## Macaca fascicularis IMPDH (Inosine-5'-monophosphate dehydrogenase)

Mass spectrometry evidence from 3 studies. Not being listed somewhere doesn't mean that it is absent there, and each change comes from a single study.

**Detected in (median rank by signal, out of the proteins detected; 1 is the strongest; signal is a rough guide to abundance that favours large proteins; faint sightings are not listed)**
• spinal cord [no. 1700 of 5200 (1 study)]
• liver [no. 1700 of 4300 (1 study)]
• cerebral cortex [no. 2300 of 5300 (1 study)]

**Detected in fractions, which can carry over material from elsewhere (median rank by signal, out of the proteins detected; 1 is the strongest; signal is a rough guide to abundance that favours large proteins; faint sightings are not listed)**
• cerebral cortex, synaptosomes [no. 2200 of 7900 (1 study)]